# Caenorhabditis elegans flp-28 – FMRF-Like Peptide

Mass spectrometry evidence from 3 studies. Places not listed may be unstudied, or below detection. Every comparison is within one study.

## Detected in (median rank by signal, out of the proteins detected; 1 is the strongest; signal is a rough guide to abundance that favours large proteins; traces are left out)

whole body | #2900 of 4900 (2 studies, 2700 to 3100)

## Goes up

day 5 vs day 1 of adulthood, wild type — whole adult C. elegans worms — 2.4-fold (n=4)
adult day 12 vs adult day 2, both control RNAi — whole adult Caenorhabditis elegans worms fed E. coli HT115 — 2.8-fold (n=5)

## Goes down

day 15 vs day 1 of adulthood, wild type — whole adult C. elegans worms — 2.5-fold (n=4)
tif-1A RNAi vs control RNAi at adult day 12 — whole adult Caenorhabditis elegans worms fed E. coli HT115 — 1.9-fold (n=5)